**Long-chain fatty acid transport protein 4 (Slc27a4) in Mus musculus**

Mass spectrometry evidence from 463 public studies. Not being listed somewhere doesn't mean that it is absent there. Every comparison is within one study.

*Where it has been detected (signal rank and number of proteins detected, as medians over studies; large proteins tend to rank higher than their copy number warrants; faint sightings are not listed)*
• intestinal villus	no. 120 of 1000 (1 study)
• small intestine epithelium	no. 320 of 4200 (2 studies, 240 to 400)
• ileum	no. 510 of 6100 (1 study)
• thalamus	no. 790 of 8800 (1 study)
• colon epithelium (Mus musculus with Citrobacter rodentium)	no. 800 of 6300 (1 study)
• intestine	no. 870 of 6000 (4 studies, 410 to 1600)
• lung neutrophils	no. 730 of 4000 (2 studies, 530 to 930)
• ear dermis	no. 520 of 2000 (1 study)
• Hoxb8-derived neutrophils	no. 730 of 3900 (1 study)
• jejunum	no. 810 of 4500 (4 studies, 340 to 1000)
• cancer-associated fibroblasts	no. 930 of 5500 (1 study)
• colon epithelial cells	no. 950 of 5800 (4 studies, 780 to 1100)
• sperm	no. 930 of 4600 (2 studies, 470 to 1400)
• lung fibroblasts	no. 1200 of 7100 (1 study)
• proximal colon	no. 1100 of 5900 (1 study)
• synovial fluid cells	no. 820 of 3100 (1 study)
• bone marrow neutrophils	no. 960 of 4000 (3 studies, 740 to 1000)
• dorsal root ganglion	no. 1400 of 7900 (3 studies, 730 to 1400)
• hippocampal neurons	no. 1300 of 7300 (2 studies, 970 to 1700)
• small intestine	no. 1200 of 6000 (2 studies, 960 to 1500)
• gastric epithelial cells	no. 1100 of 4400 (1 study)
• paw skin	no. 1400 of 6900 (2 studies, 1200 to 1500)
• intestinal epithelial cells	no. 1400 of 7300 (1 study)
• mixed forebrain culture	no. 1000 of 3300 (1 study)
• cortical astrocytes	no. 1500 of 6500 (1 study)
• midbrain	no. 1300 of 5100 (1 study)
• B16-F10 cells	no. 1600 of 7400 (1 study)
• cortical neurons	no. 1300 of 4900 (9 studies, middle half 1100 to 1800)
• prefrontal cortex	no. 1400 of 5600 (4 studies, 1100 to 1900)
• blood myeloid cells	no. 1500 of 6000 (1 study)
• cortex	no. 1400 of 5400 (2 studies, 1100 to 1800)
• ventral tegmental area	no. 1200 of 3200 (1 study)
• B16 cells	no. 1500 of 5600 (1 study)
• back skin dermis	no. 880 of 1900 (1 study)
• forebrain excitatory neurons	no. 1400 of 4700 (1 study)
• spinal cord stem cell cultures	no. 1500 of 4900 (1 study)
• brain	no. 1600 of 5500 (38 studies, middle half 1300 to 2000)
• cultured hippocampal neurons	no. 1400 of 4400 (1 study)
• intestinal organoids	no. 1400 of 4600 (3 studies, 1400 to 2700)
• cerebral microvessels	no. 1000 of 2300 (1 study)
• Neuro-2a cells	no. 1800 of 7200 (2 studies, 800 to 2900)
• distal colon	no. 1700 of 6000 (1 study)
• hepatoma cells	no. 2100 of 8600 (1 study)
• corpus callosum	no. 1600 of 5100 (2 studies, 1500 to 1700)
• cortical neurons (Mus musculus with West Nile virus)	no. 1600 of 4800 (1 study)
• cerebellum	no. 1700 of 5700 (8 studies, middle half 1400 to 2000)
• striatum	no. 1800 of 5700 (7 studies, 1300 to 3100)
• neural retina	no. 1900 of 6200 (2 studies, 1300 to 2400)
• brainstem	no. 1700 of 5000 (2 studies, 1400 to 1900)
• glomeruli	no. 2300 of 9700 (1 study)
• cerebral cortex	no. 1600 of 4800 (14 studies, middle half 1200 to 2000)
• blood basophils	no. 1400 of 3700 (1 study)
• MIN6 cells	no. 1800 of 5600 (2 studies, 1600 to 2000)
• NSC-34 cells	no. 1900 of 6300 (1 study)
• primary neurons	no. 2400 of 9200 (1 study)
• N9 microglia	no. 2000 of 6300 (1 study)
• monocytic MDSCs	no. 1100 of 1900 (1 study)
• hypothalamus	no. 2100 of 6300 (5 studies, 1600 to 2200)
• hippocampus	no. 1800 of 4500 (36 studies, middle half 1400 to 2000)
• IMG microglial cells	no. 2300 of 7700 (2 studies, 210 to 4400)
• frontal cortex	no. 1900 of 5400 (2 studies, 1500 to 2400)
• hepatocytes	no. 2200 of 7100 (2 studies, 2000 to 2500)
• forebrain	no. 2300 of 7600 (1 study)
• skin	no. 1400 of 2600 (4 studies, 780 to 1800)
• fibroblasts	no. 2100 of 6400 (2 studies, 1700 to 2600)
• cecum	no. 1700 of 4200 (1 study)
• Purkinje cells	no. 1400 of 2600 (1 study)
• cardiomyocytes	no. 2100 of 5800 (2 studies, 1800 to 2400)
• Y1 cells	no. 1600 of 3400 (1 study)
• pulmonary artery smooth muscle cells	no. 1300 of 2200 (1 study)
• retina	no. 1900 of 4600 (8 studies, middle half 1500 to 2400)
• thoracic aorta	no. 2500 of 7900 (1 study)
• embryo head	no. 2400 of 7400 (1 study)
• Hepa 1-6 cells	no. 2500 of 7800 (1 study)
• bEnd.3 cells	no. 2100 of 5300 (2 studies, 1200 to 2900)
• cortico-hippocampal neurons	no. 1700 of 3800 (1 study)
• olfactory bulb	no. 2000 of 5200 (2 studies, 1800 to 2300)
• dentate gyrus	no. 1900 of 4700 (1 study)
• intestinal crypts	no. 1700 of 3800 (2 studies, 1200 to 2300)
• spermatocytes	no. 2400 of 7000 (1 study)
• diaphragm	no. 2200 of 6100 (1 study)
• gonadal white adipocytes	no. 2500 of 7600 (1 study)
• pancreas	no. 2500 of 7400 (2 studies, 2400 to 2600)
• liver-recruited macrophages	no. 2000 of 4600 (1 study)
• hippocampal CA pyramidal cell layer	no. 1800 of 3800 (1 study)
• nucleus pulposus	no. 1900 of 4300 (1 study)
• spinal cord	no. 1700 of 3400 (4 studies, 1200 to 2100)
• kidney tubules	no. 2300 of 6100 (2 studies, 2000 to 2700)
• spermatogonia	no. 2300 of 5900 (2 studies, 1700 to 3000)
• stomach	no. 2600 of 7700 (3 studies, 2400 to 2800)
• colon	no. 2600 of 7500 (5 studies, 1700 to 3800)
• sciatic nerve	no. 2500 of 6700 (4 studies, 1500 to 3100)
• pancreatic islets	no. 2600 of 7200 (4 studies, 2400 to 3400)
• lymph node fibroblastic reticular cells	no. 1600 of 2800 (1 study)
• granulosa cells	no. 1800 of 3200 (1 study)
• astrocytes	no. 2600 of 6800 (2 studies, 1600 to 3600)
• subcutaneous adipose tissue	no. 3000 of 8700 (1 study)
• GT1-7 cells	no. 1900 of 3700 (1 study)
• heart left ventricle	no. 2300 of 5100 (2 studies, 2100 to 2400)
• primary hepatocytes	no. 2300 of 4900 (2 studies, 2100 to 2400)
• macrophages	no. 2400 of 5500 (2 studies, 2300 to 2500)
• bone marrow-derived dendritic cells	no. 1700 of 2900 (2 studies, 1700 to 1800)
• visceral adipose tissue	no. 3000 of 8700 (1 study)
• kidney	no. 2500 of 5800 (17 studies, middle half 2300 to 3000)
• saliva	no. 1600 of 2200 (1 study)
• bone marrow-derived macrophages	no. 2600 of 6200 (7 studies, 1900 to 3700)
• J774A.1 cells	no. 2600 of 5900 (1 study)
• cultured microglia	no. 2800 of 7000 (1 study)
• naive CD4+ T cells	no. 2200 of 4200 (2 studies, 2100 to 2200)
• inhibitory forebrain neurons	no. 2000 of 3800 (1 study)
• embryonic fibroblasts	no. 2700 of 6400 (17 studies, middle half 2200 to 3200)
• gonadal adipose tissue	no. 2700 of 6400 (1 study)
• pericytes	no. 2400 of 5000 (1 study)
• podocytes	no. 2500 of 5500 (2 studies, 2000 to 3100)
• lung	no. 2700 of 6300 (13 studies, middle half 2500 to 3400)
• muscle-tendon junction	no. 2000 of 3400 (1 study)
• bone marrow-derived dendritic cells (Mus musculus with Murine coronavirus)	no. 1800 of 2600 (1 study)
• late 1-cell embryo	no. 2500 of 5200 (2 studies, 2500 to 2600)
• heart	no. 2500 of 4900 (9 studies, middle half 2000 to 3100)
• brain endothelial cells	no. 2800 of 6400 (2 studies, 2600 to 3000)
• spinal cord macrophages	no. 3300 of 8400 (1 study)
• tendon	no. 2100 of 3600 (1 study)
• γδT17 cells	no. 2800 of 6100 (1 study)
• cortical GFP-negative cells	no. 2400 of 4700 (1 study)
• dentate gyrus granule cell layer	no. 2200 of 3700 (1 study)
• liver	no. 2700 of 5600 (51 studies, middle half 2400 to 3100)
• glomerulus	no. 3100 of 7400 (2 studies, 2300 to 4000)
• spinal cord neural stem cells	no. 2700 of 5400 (1 study)
• lymph node T cells	no. 3100 of 7000 (1 study)
• CD4+ T cells	no. 3200 of 7200 (4 studies, 720 to 5400)
• Paneth cells (Mus musculus with Salmonella enterica)	no. 2500 of 4600 (1 study)
• skin fibroblasts	no. 2700 of 5400 (1 study)
• alveolar macrophages	no. 2400 of 4000 (1 study)
• preosteoclasts	no. 2800 of 5600 (1 study)
• activated CD4+ T cells	no. 2600 of 4600 (2 studies, 2200 to 3000)
• embryonic cerebral cortex	no. 3000 of 6200 (2 studies, 2700 to 3300)
• pelvis	no. 3000 of 6100 (1 study)
• peritoneal macrophages	no. 3100 of 6800 (1 study)
• cardiac outflow tract	no. 3000 of 6200 (1 study)
• lung tumor	no. 2900 of 5500 (1 study)
• bone marrow	no. 3400 of 7600 (2 studies, 3000 to 3700)
• lineage-negative bone marrow cells	no. 2400 of 4000 (1 study)
• nucleus accumbens	no. 2800 of 5400 (1 study)
• femur	no. 3100 of 6200 (1 study)
• C2C12 cells	no. 3300 of 7200 (1 study)
• MII oocytes	no. 2900 of 5200 (2 studies, 2300 to 3400)
• left ventricle	no. 2700 of 4800 (3 studies, 1700 to 3500)
• large intestine	no. 3400 of 7300 (1 study)
• skeletal muscle	no. 2700 of 4600 (3 studies, 2100 to 4100)
• primary myoblasts	no. 3100 of 6000 (1 study)
• mast cells	no. 3200 of 6600 (1 study)
• microglia	no. 3100 of 6100 (8 studies, middle half 2900 to 3600)
• Paneth cells	no. 2700 of 4600 (1 study)
• epididymal white adipose tissue	no. 3200 of 6200 (3 studies, 1900 to 3400)
• ovary	no. 3400 of 6900 (2 studies, 2500 to 4200)
• brown adipose tissue	no. 3100 of 6000 (5 studies, 1200 to 3500)
• late 2-cell embryo	no. 2900 of 5200 (2 studies, 2600 to 3300)
• thymus	no. 3600 of 7900 (2 studies, 3000 to 4200)
• kidney glomerulus	no. 3800 of 8800 (1 study)
• quadriceps muscle	no. 2800 of 4700 (2 studies, 2300 to 3300)
• ML-1 cells	no. 3400 of 7000 (1 study)
• mesangial cells	no. 2400 of 3500 (1 study)
• spleen B cells	no. 3200 of 5900 (2 studies, 2900 to 3500)
• calvaria	no. 2800 of 4600 (1 study)
• forearm bone	no. 3300 of 6400 (1 study)
• round spermatids	no. 3500 of 7000 (1 study)
• small cell lung cancer cells	no. 3200 of 5700 (1 study)
• mIMCD-3 cells	no. 2900 of 4700 (1 study)
• right atrium	no. 3100 of 5500 (2 studies, 3000 to 3200)
• tenocytes	no. 3300 of 6200 (1 study)
• NIH-3T3 cells	no. 3200 of 5800 (2 studies, 3200 to 3300)
• right ventricle	no. 3000 of 5000 (2 studies, 2700 to 3400)
• gastruloids	no. 2800 of 4400 (1 study)
• subcutaneous white adipose tissue	no. 3400 of 6100 (3 studies, 3300 to 4400)
• spleen	no. 3700 of 7400 (6 studies, 2500 to 4300)
• left atrium	no. 3200 of 5300 (2 studies, 3000 to 3400)
• liver endothelial cells	no. 2800 of 4100 (1 study)
• neural stem cells	no. 3600 of 6500 (2 studies, 2700 to 4400)
• soleus muscle	no. 3000 of 4700 (2 studies, 2900 to 3200)
• CLU177 cells	no. 2900 of 4100 (1 study)
• E0771 cells	no. 3500 of 6000 (1 study)
• embryonic stem cells	no. 3500 of 6100 (13 studies, middle half 2900 to 3800)
• MH22a cells	no. 3600 of 6300 (1 study)
• blastocyst	no. 3300 of 5200 (2 studies, 2800 to 3800)
• RAW264.7 cells	no. 3600 of 6200 (1 study)
• calvarial osteoblasts	no. 3200 of 4800 (1 study)
• pluripotent stem cells	no. 4000 of 7000 (1 study)
• liver sinusoidal endothelial cells	no. 3800 of 6500 (1 study)
• testis	no. 4200 of 7800 (4 studies, 3000 to 6500)
• immortalized bone marrow-derived macrophages	no. 3800 of 6300 (1 study)
• mini-oocytes	no. 3800 of 6000 (1 study)
• neocortex	no. 3500 of 5100 (1 study)
• Th2 cells	no. 4100 of 7200 (2 studies, 4000 to 4200)
• Th17 cells	no. 3800 of 6000 (1 study)
• splenic red pulp macrophages	no. 3900 of 6400 (1 study)
• BV-2 cells	no. 4400 of 8100 (1 study)
• B cells	no. 4100 of 6800 (2 studies, 3000 to 5100)
• CD8+ T cells	no. 4100 of 6900 (5 studies, 2400 to 4400)
• CGR8 cells	no. 3900 of 6000 (1 study)
• MutuDC cells	no. 4000 of 6400 (1 study)
• T cells	no. 4100 of 6800 (2 studies, 3600 to 4700)
• Ba/F3 cells	no. 3800 of 5700 (1 study)
• BMA3.1A7 cells	no. 3800 of 5500 (1 study)
• muscle stem cells	no. 3900 of 5900 (2 studies, 3400 to 4500)
• adipose tissue	no. 4200 of 6500 (1 study)
• LM3 cells	no. 3900 of 5800 (1 study)
• cytotoxic T cells	no. 4500 of 6800 (2 studies, 4200 to 4700)
• anterior presomitic mesoderm	no. 4900 of 7800 (1 study)
• pancreatic cancer cells	no. 4800 of 7100 (1 study)
• posterior presomitic mesoderm	no. 5100 of 7800 (1 study)
• somites	no. 5200 of 7500 (1 study)

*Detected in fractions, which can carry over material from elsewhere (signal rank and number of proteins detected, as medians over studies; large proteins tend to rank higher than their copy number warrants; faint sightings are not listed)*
• intestine, integral membranes	no. 26 of 1900 (1 study)
• brain, membranes	no. 450 of 4300 (2 studies, 430 to 470)
• hippocampus, autophagic vesicles	no. 320 of 1800 (1 study)
• urinary bladder, integral membranes	no. 320 of 1800 (1 study)
• forebrain, integral membranes	no. 370 of 1900 (1 study)
• retina, membranes	no. 660 of 4200 (1 study)
• cerebral cortex, synaptoneurosomes	no. 950 of 8600 (1 study)
• intestinal organoids, mitochondria	no. 580 of 2700 (1 study)
• adipocytes, extracellular vesicles	no. 490 of 1800 (1 study)
• lung, integral membranes	no. 590 of 2200 (1 study)
• brain, synaptoneurosomes	no. 880 of 4300 (1 study)
• brain, synaptic vesicles	no. 920 of 3100 (1 study)
• cerebral cortex, synaptosomes	no. 1500 of 6400 (2 studies, 930 to 2000)
• inferior colliculus, synaptosome-enriched P2 fraction	no. 1300 of 4700 (1 study)
• hippocampus, synaptosomes	no. 1500 of 6400 (2 studies, 1000 to 2000)
• bone marrow, membranes	no. 1800 of 8500 (1 study)
• cortical neuron soma, soma	no. 1700 of 5800 (1 study)

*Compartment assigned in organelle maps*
• endoplasmic reticulum	cortical neurons, primary neurons, kidney, liver
• endoplasmic reticulum and golgi apparatus	E14TG2a cells

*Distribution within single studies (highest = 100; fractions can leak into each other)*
• podocytes 100, mesangial cells 65, glomerular endothelial cells 48
• brain 100, liver 54, kidney 53
• intestinal villus 100, intestinal smooth muscle 12, intestinal crypt (Paneth cell-enriched) 6
• kidney 100, spleen 25, lung 17
• cultured microglia 100, microglia 54, BV-2 cells 34
• small intestine 100, brain 91, stomach 53, gonadal adipose tissue 51, down to heart 22
• dorsal root ganglion 100, paw skin 84, dorsal spinal cord 76, sciatic nerve 32

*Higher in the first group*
• primary B cells from mouse lymph nodes | MYCi361 vs untreated, both activated | 2.1× (n=3)
• mouse Ba/F3 cells expressing FLT3-ITD with the insertion in the juxtamembrane domain | quizartinib (24 h) vs untreated | 1.6× (n=4)
• cytoplasmic fraction of bone marrow cells from INR leukemic mice co-cultured with bone marrow endothelial cells | Compound 27 Elovl1 inhibitor (5 days) vs vehicle | 1.6× (n=3)
• mouse embryonic fibroblasts and early iPSC colonies during reprogramming with Yamanaka factors | CYLD-deficient vs wild-type, day 3 of reprogramming | 1.6× (n=3)
• mouse EPP2 pancreatic cancer cells with doxycycline-induced Cas9 | 50 nM rapamycin (40 h) vs DMSO in Ctu1 knockout cells | 1.5× (n=5)
• mouse embryonic stem cell-derived gastruloids | 120 h vs 0 h | 1.7× (n=3)
• neutrophils differentiated from mouse Hoxb8 cells for 4 days vs mouse Hoxb8 cell-derived progenitors, before differentiation | day 4 neutrophils vs day 0 progenitors, control cells | 66× (n=3)
• mini-gut organoids grown from mouse Lgr5+ intestinal stem cells in Matrigel | differentiated enterocyte-like state (Wnt inhibition with IWP-2) vs crypt-like state (Wnt stimulation with CHIR99021) | 4.2× (n=3)
• mini-gut organoids grown in Matrigel from mouse Lgr5+ intestinal stem cells | differentiated (Wnt inhibition, IWP-2) vs crypt-like (Wnt stimulation, CHIR99021) | 4.2× (n=3)
• mouse oocytes and preimplantation embryos | late 1-cell embryo vs MII oocyte | 1.7× (n=3)
• mitochondria isolated from liver of adult C3H/HeJ mice | DEN-induced tumor vs nontumor tissue of DEN-treated mice | 2.4× (n=9)
• liver of female Lal-/- (lysosomal acid lipase-deficient) mice | lanifibranor (30 mg/kg, 21 days) vs vehicle | 1.5× (n=4)
• cytoplasmic fraction of livers from 3-month-old C57BL/6 mice | hepatocyte-specific Atg7 knockout vs control | 2.6×
• cytoplasmic fraction of livers from 3-month-old C57BL/6 mice | hepatocyte Atg7 knockout with p62 S351A vs control | 2.6×
• cytoplasmic fraction of livers from 3-month-old C57BL/6 mice | hepatocyte Atg7 knockout with p62 T352A vs control | 1.9×
• oocyte-like cells (mini-oocytes) induced in culture from mouse embryonic stem cells vs fully grown oocytes collected from ovaries of mice | 4F mini-oocytes (day 21) vs in vivo fully grown oocytes | 1.6× (n=3)
• neocortex lysate of CD-1 mice | E15.5 vs E14 | 1.9× (n=3)
• primary hepatocytes isolated from liver of adult male C57BL/6NTac mice and 2D-cultured vs liver of adult male C57BL/6NTac mice | 24 h 2D culture of primary hepatocytes vs whole liver | quantified only in Cultured 24 h (n=8)
• primary myoblasts isolated from mouse gastrocnemius muscle and expanded in culture | ERK inhibitor (24 h) vs DMSO | 1.7× (n=3)
• small intestinal crypts of young mice | dietary restriction vs ad libitum feeding | 1.7× (n=4)
• sorted male germ cells from mouse testis | zygotene vs leptotene spermatocytes | 1.7× (n=3)
• splenic B cells from adult C57BL/6J mice | fluvastatin pre-treatment vs none, both LPS + IL-4 in cholesterol-free medium | 1.5× (n=4)
• murine T cells | hypoxia vs normoxia, wild type | 1.5× (n=4)
• testis of six-week-old male C57 mice | NHWD870 (4 mg/kg, 3 weeks) vs untreated | 1.4× (n=3)

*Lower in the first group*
• primary B cells from mouse lymph nodes, activated in culture | LPS + IL-4 stimulation vs naive | 3× (n=3)
• primary B cells from mouse lymph nodes | activated vs naive | 3.6× (n=3)
• CD19+ B cells sorted from lymph nodes of adult C57BL/6 mice | LPS and IL-4 (24 h) vs naive | 2.3× (n=3)
• B cells purified from lymph nodes of adult C57BL/6 mice | anti-CD40 + IL-4 (40 h) vs naive | 3.7× (n=3)
• B cells purified from lymph nodes of adult C57BL/6 mice | anti-IgM (40 h) vs naive | 3.6× (n=3)
• B cells purified from lymph nodes of adult C57BL/6 mice | anti-IgM + anti-CD40 (40 h) vs naive | 4.7× (n=3)
• B cells purified from lymph nodes of adult C57BL/6 mice | anti-IgM + anti-CD40 + IL-4 (40 h) vs naive | 3.8× (n=3)
• B cells purified from lymph nodes of adult C57BL/6 mice | anti-IgM + IL-4 (40 h) vs naive | 4.4× (n=3)
• single pre-implantation mouse embryos | FOXO inhibitor vs none, both under mTOR inhibitor for 5 days | 1.7× (n=4)
• CD8+ T cells from wild-type mice | CD3/CD28 stimulation for 48 h vs not stimulated, Foxk1 knockout | 2.3× (n=4)
• mouse E14Tg2a embryonic stem cells | serum/LIF steady state vs 2iL ground state | 1.6× (n=3)
• female 1.8 XX mouse embryonic stem cells | XO vs XX wild type | 1.6× (n=6)
• proximal colon of mice | treated vs untreated | 1.5× (n=8)
• superior mesenteric artery of 14-week-old mice | smooth muscle-specific LRP1 knockout vs wild type | 1.6× (n=4)

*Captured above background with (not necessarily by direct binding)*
• BiCAP GFP-trap pull-downs of FAM134B1-Venus fragment complexes from C2C12 myotubes | FAM134B1/FAM134B2 complex pull-down vs uninduced control | quantified only in Myotube B1/B2 dox (n=4)
• streptavidin pull-downs from L3-L5 dorsal root ganglia of adult mice fed biotin water | Advillin-Cre TurboID vs Cre-negative control, both given biotin water | quantified only in TurboID neurons (n=8)
• sciatic nerve axoplasm of mice, pulled down with biotinylated RNA | B2 SINE 5' fragment RNA pull-down vs biotin-only pull-down | 3.6× (n=3)
• sciatic nerve axoplasm of mice, pulled down with biotinylated RNA | B2 SINE 3' fragment RNA pull-down vs biotin-only pull-down | 2.8× (n=3)

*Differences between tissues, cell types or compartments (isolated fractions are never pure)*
• extracellular vesicles from mouse 4T1 breast cancer cells | MoVes vs small EVs | 7.6× higher (n=3)
• Mus musculus | isolated brain endothelial cells vs full brain tissue | 1.7× lower (n=4)
• FACS-sorted cells from mouse embryonic stem cell-derived gastruloids | BFP-positive vs reporter-negative cells | 1.5× lower (n=3)
• laser-capture microdissected regions of mouse small intestine | crypt region (Paneth cell-enriched) vs villi | 17× lower (n=3)
• Mus musculus | villi vs crypts, both pair-fed | 5× higher (n=7)
• Mus musculus | kidney vs brain | 1.9× lower (n=2)
• Mus musculus | kidney vs brain | 1.4× lower (n=2)
• heart tissue of mice | left atrium vs left ventricle | 1.9× higher (n=3)
• Mus musculus | Lgr5-high cells vs Lgr5-low cells | 3.2× lower (n=12)
• Mus musculus | liver vs brain | 1.9× lower (n=2)
• Mus musculus | liver vs brain | 1.4× lower (n=2)
• Mus musculus | lung vs kidney | 6.7× lower (n=3)
• mouse neural stem cells | nucleus vs cytosol | 1.7× higher (n=4)
• Mus musculus | pDC vs cDC1 | 2.6× higher (n=4)
• Mus musculus | podocytes vs endothelial cells | 2.1× higher (n=5)
• Mus musculus | epithelial cell-enriched fraction vs whole jejunum tissue | 2.6× higher (n=9)